== Tc00.1047053503995.50 (Prolyl endopeptidase), Trypanosoma cruzi ==

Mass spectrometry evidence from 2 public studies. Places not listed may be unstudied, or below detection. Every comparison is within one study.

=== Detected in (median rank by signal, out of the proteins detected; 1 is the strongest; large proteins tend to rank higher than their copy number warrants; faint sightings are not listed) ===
  epimastigotes; #540 of 7500 (1 study)
  amastigotes; #1000 of 4700 (1 study)
  trypomastigotes; #980 of 3400 (1 study)
  cultured cells; #910 of 1900 (1 study)
  cultured cells; #1300 of 1900 (1 study)